Sus scrofa SSH3 – protein-serine/threonine phosphatase

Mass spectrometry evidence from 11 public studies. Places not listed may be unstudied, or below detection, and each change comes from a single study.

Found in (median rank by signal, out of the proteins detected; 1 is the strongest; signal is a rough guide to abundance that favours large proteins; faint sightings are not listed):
blood plasma	rank 680 of 1000 (1 study)
lung	rank 1600 of 4600 (1 study)
pancreas	rank 2300 of 6900 (1 study)
cecum	rank 1800 of 3500 (1 study)
artery	rank 1400 of 2100 (1 study)
lung lower lobe	rank 1800 of 3200 (1 study)
granulosa cells	rank 2200 of 4300 (1 study)
duodenum	rank 2000 of 3500 (1 study)
lung upper lobe	rank 1900 of 2900 (1 study)
jejunum	rank 2200 of 3500 (1 study)
lung	rank 3200 of 6100 (1 study)
pancreatic ductal organoids	rank 3900 of 8300 (1 study)
endometrium	rank 3300 of 5100 (1 study)
anterior pituitary cells	rank 4100 of 6400 (1 study)